RPS6, Note:Similar to RPS6 Small ribosomal subunit protein eS6 (Yarrowia lipolytica (strain CLIB 122 / E 150)) in Yarrowia lipolytica

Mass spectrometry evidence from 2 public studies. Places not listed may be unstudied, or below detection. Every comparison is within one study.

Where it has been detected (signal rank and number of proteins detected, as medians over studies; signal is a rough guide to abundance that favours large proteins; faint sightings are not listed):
- cultured cells | rank 84 of 4300 (2 studies, 71 to 98)

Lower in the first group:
- Yarrowia lipolytica W29 cells in a time-course culture | 29 h vs 8 h | 1.6× (n=2)
- Yarrowia lipolytica W29 cells in a time-course culture | 50 h vs 8 h | 2.2× (n=3)